Danio rerio Peptidyl-prolyl cis-trans isomerase (pin1)

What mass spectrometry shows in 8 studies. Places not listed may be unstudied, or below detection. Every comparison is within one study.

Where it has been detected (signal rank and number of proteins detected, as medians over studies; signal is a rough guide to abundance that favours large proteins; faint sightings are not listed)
- tectum and habenula | #300 of 720 (1 study)
- medulla oblongata | #280 of 580 (1 study)
- telencephalon | #340 of 700 (1 study)
- ventricle | #990 of 5000 (1 study)
- eye | #840 of 2700 (1 study)
- larva | #1300 of 6000 (1 study)
- atrium | #1200 of 5300 (1 study)
- larval trunk | #1600 of 5700 (1 study)
- testis | #770 of 1100 (1 study)
- liver | #1900 of 5200 (1 study)
- PAC2 cells | #2600 of 6400 (1 study)